# Retinoid-binding protein 7 (RBP7), Homo sapiens

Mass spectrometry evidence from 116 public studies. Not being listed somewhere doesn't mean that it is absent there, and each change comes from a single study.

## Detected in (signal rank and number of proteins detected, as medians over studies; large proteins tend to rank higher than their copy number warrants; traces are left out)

- skull bone marrow	rank 1100 of 4300 (1 study)
- subcutaneous adipose tissue	rank 960 of 3100 (4 studies, 580 to 1200)
- myocardium	rank 1400 of 6000 (1 study)
- decidua	rank 810 of 1900 (1 study)
- colon cancer cells	rank 1800 of 6100 (1 study)
- neutrophils	rank 1300 of 3100 (4 studies, 500 to 1600)
- GP2d cells	rank 1900 of 6200 (1 study)
- breast	rank 1800 of 5000 (2 studies, 1600 to 2100)
- CHLA-266 cells	rank 1400 of 2700 (1 study)
- blood neutrophils	rank 1700 of 4000 (7 studies, 1000 to 2400)
- visceral adipose tissue	rank 1300 of 2300 (3 studies, 680 to 1400)
- CaOV3 cells	rank 2000 of 5000 (1 study)
- monocytes	rank 1800 of 3900 (1 study)
- SK-HEP-1 cells	rank 1700 of 3600 (1 study)
- interventricular septum	rank 2100 of 5400 (1 study)
- vertebra bone marrow	rank 2100 of 5400 (1 study)
- white matter	rank 2500 of 6900 (1 study)
- SW480 cells	rank 2900 of 8500 (3 studies, 2400 to 3200)
- left ventricle	rank 2400 of 5600 (4 studies, 1900 to 3200)
- Ishikawa cells	rank 2000 of 3900 (1 study)
- thoracic aorta	rank 2700 of 6800 (1 study)
- pelvis	rank 2500 of 5400 (1 study)
- vertebra	rank 2600 of 5700 (1 study)
- hippocampus	rank 2300 of 4100 (1 study)
- OVCAR-8 cells	rank 2800 of 6300 (2 studies)
- skin organoid epidermis	rank 3000 of 7100 (1 study)
- Panc-1 cells	rank 3200 of 7800 (3 studies, 2600 to 4100)
- HCC1937 cells	rank 2300 of 4100 (1 study)
- skull	rank 2600 of 5100 (1 study)
- HCT116 cells	rank 3000 of 6500 (18 studies, middle half 2500 to 3300)
- WaGa cells (Homo sapiens with Merkel cell polyomavirus)	rank 2500 of 4200 (1 study)
- PeTa cells	rank 2300 of 3700 (1 study)
- heart	rank 2500 of 4300 (2 studies, 2200 to 2900)
- microglia	rank 3400 of 7200 (1 study)
- frontal cortex	rank 3000 of 5500 (2 studies, 2600 to 3300)
- HMC3 cells	rank 3800 of 8200 (1 study)
- kidney	rank 3400 of 6400 (1 study)
- sperm	rank 3500 of 6800 (2 studies, 3400 to 3700)
- intermediate monocytes	rank 2800 of 4100 (1 study)
- T47D cells	rank 3500 of 5900 (3 studies, 2100 to 3600)
- peripheral blood mononuclear cells	rank 3700 of 6300 (2 studies, 3600 to 3900)
- organotypic epidermis	rank 3900 of 6700 (1 study)
- Huh7 cells	rank 4000 of 7200 (1 study)
- right atrium	rank 3400 of 5200 (2 studies, 3300 to 3600)
- substantia nigra	rank 3500 of 5200 (1 study)
- KYSE-270 cells	rank 4400 of 8300 (1 study)
- COR-L24 cells	rank 4600 of 8500 (1 study)
- kidney cortex	rank 3900 of 6200 (1 study)
- HEK293 cells	rank 4600 of 8400 (6 studies, 3400 to 6100)
- monocyte-derived macrophages	rank 4000 of 5700 (1 study)
- SKOV3-IP1 cells	rank 4300 of 6300 (1 study)
- MCF7 cells	rank 4500 of 6900 (1 study)
- Flp-In T-REx 293 cells	rank 5100 of 8300 (1 study)
- synovial membrane	rank 4700 of 7000 (1 study)
- PC-3 cells	rank 4900 of 7500 (3 studies, 3300 to 5200)
- ovarian tumor	rank 5600 of 8900 (1 study)
- NCI-H660 cells	rank 6000 of 9500 (1 study)
- colorectal tumor	rank 6600 of 10000 (1 study)
- D283 Med cells	rank 6600 of 9600 (1 study)

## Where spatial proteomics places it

- cytosol	NCI-H1568 cells

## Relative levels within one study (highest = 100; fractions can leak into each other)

- pleura cancer cell lines 100, prostate cancer cell lines 72, endometrium cancer cell lines 31, esophagus cancer cell lines 20, down to thyroid cancer cells 4
- MDA-MB-157 cells 100, CAL-51 cells 93, HCC1143 cells 56, T47D cells 47, down to BT-20 cells 26
- HCC2157 cells 100, HCC1937 cells 52, HCC1599 cells 31, MDA-MB-468 cells 16, down to SUM185PE cells 13
- stromal vascular fraction 100, white adipose tissue 35, adipocytes 4
- HCT116 cells 100, HEK293T cells 6, RPE1 cells 4, U2OS cells 2
- CaOV3 cells 100, NIH:OVCAR-3 cells 31

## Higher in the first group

- 22Rv1 prostate cancer cells vs benign RWPE-1 cells, both in MEM [human 22Rv1 prostate cancer cells vs human RWPE-1 benign prostate epithelial cells]: 4.1x (n=3)
- rosiglitazone vs solvent control [adipocytes differentiated in culture from stromal vascular fraction cells of human subcutaneous adipose tissue]: 2.5x (n=7)
- 5 µM FRB44 vs untreated [patient-derived GNS166 glioma stem cells cultured as adherent neural stem cell cultures]: 1.7x (n=4)
- 5 µM FRB56 vs untreated [patient-derived GNS166 glioma stem cells cultured as adherent neural stem cell cultures]: 1.7x (n=4)
- COX6B1 knockout vs wild type [human HEK293 cells]: 1.9x (n=3)
- ATP5F1B knockout vs wild type [human HEK293 cells]: 2.9x (n=3)
- hypoxia (1% O2, 1 week) vs normoxia (21% O2) [human HEK293 wild-type cells]: 1.6x (n=3)
- hepatocellular carcinoma tumor vs adjacent non-tumorous liver [immune cell-depleted cell pellets (tumor, hepatocyte and stromal cells) from liver tissue of patients with hepatocellular carcinoma]: 2.4x (n=29)
- LNCaP prostate cancer cells vs benign RWPE-1 cells, both in MEM [human LNCaP prostate cancer cells vs human RWPE-1 benign prostate epithelial cells]: 1.7x (n=3)
- ONECUT2 induction with doxycycline vs uninduced [human NCI-H510 small cell lung cancer cells with doxycycline-inducible ONECUT2]: 1.7x (n=4)
- RMC-7977 (168 h) vs DMSO [human PANC-1 pancreatic cancer cells]: 1.9x (n=3)
- PC3 prostate cancer cells vs benign RWPE-1 cells, both in MEM [human PC3 prostate cancer cells vs human RWPE-1 benign prostate epithelial cells]: 11x (n=3)
- FT671 vs DMSO, undifferentiated [human SH-SY5Y neuroblastoma cells]: quantified only in Undiff FT671 (n=3)

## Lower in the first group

- leukocyte adhesion deficiency vs healthy [purified blood neutrophil granulocytes from humans]: 2.2x (n=3)
- triple-negative breast tumor vs matched adjacent non-tumor tissue [surgically resected breast tissue from patients with triple-negative breast cancer]: 7.6x (n=9)
- erdafitinib-resistant vs parental [human JMSU1 bladder cancer cells]: 2.1x (n=3)
- hepatocellular carcinoma tumor vs adjacent non-tumor tissue [liver tissue from patients with hepatocellular carcinoma]: 2.6x (n=124)
- M1 macrophages vs monocytes [monocyte-derived myeloid cells from healthy human blood donors vs monocytes from healthy human blood donors]: 5.4x (n=3)
- M2 macrophages vs monocytes [monocyte-derived myeloid cells from healthy human blood donors vs monocytes from healthy human blood donors]: 8.9x (n=3)
- JPH203 vs untreated [human MIA PaCa-2 pancreatic cancer cells]: 1.8x (n=3)
- PRLX-93936 (500 nM, 10 h) vs DMSO [human PANC-1 pancreatic cancer cells]: 1.6x (n=3)
- SW620 vs SW480 cells [human SW620 colorectal adenocarcinoma cells vs human SW480 colorectal adenocarcinoma cells]: 2.3x (n=3)
- 2% DMSO vs N2B27 medium without DMSO [human naive pluripotent stem cells differentiated in 2D culture toward trophectoderm]: 3x
- TA shRNA knockdown vs no knockdown, both with doxycycline for 9 days [human WaGa Merkel cell carcinoma cells]: 2.3x (n=3)
- TA shRNA knockdown vs wild type (10 days) [human WaGa Merkel cell carcinoma cells]: 2.1x (n=3)

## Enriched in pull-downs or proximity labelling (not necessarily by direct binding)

- AFG3L2 E408Q-His pull-down vs cells without His-tagged bait [anti-His pull-downs from human HEK293T Flp-In T-REx cells after DSP cross-linking and digitonin lysis]: 2.6x (n=4)

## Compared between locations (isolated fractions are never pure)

- primary adipocytes vs stromal vascular fraction [Homo sapiens]: 17x lower (n=7)
- HCT116 vs HCT15 cells, both with BSA vehicle [Homo sapiens]: quantified only in HCT116 BSA (n=6)
- KURAMOCHI vs CAOV3 cells [Homo sapiens]: quantified only in CAOV3 (n=6)
- left atrium vs left ventricle [human heart tissue biopsies from patients undergoing mitral valve surgery]: 2.3x lower (n=3)
- whole adipose tissue vs stromal vascular fraction [Homo sapiens]: 2x lower (n=7)